# Chlorocebus sabaeus Ubiquitin carboxyl-terminal hydrolase (UCHL1) [A0A0D9RWY0]

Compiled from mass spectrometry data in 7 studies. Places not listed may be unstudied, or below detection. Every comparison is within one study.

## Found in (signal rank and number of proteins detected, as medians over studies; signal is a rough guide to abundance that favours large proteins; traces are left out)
  COS-7 cells; #860 of 7900 (1 study)
  Vero E6 cells (Chlorocebus sabaeus with Severe acute respiratory syndrome coronavirus 2); #700 of 2900 (6 studies, 110 to 2000)
  Vero E6 cells; #1300 of 5100 (2 studies, 1200 to 1400)